# Aedes aegypti Glutaredoxin-related protein 5, mitochondrial (5568553) [Q17M81]

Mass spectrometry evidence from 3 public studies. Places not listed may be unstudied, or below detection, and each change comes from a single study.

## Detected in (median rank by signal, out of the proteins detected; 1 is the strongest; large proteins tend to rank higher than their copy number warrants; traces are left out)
  Aag-2 cells — no. 900 of 1400 (1 study)
  midgut — no. 1700 of 2900 (1 study)
  testis (Aedes aegypti with Wolbachia pipientis) — no. 1600 of 2400 (1 study)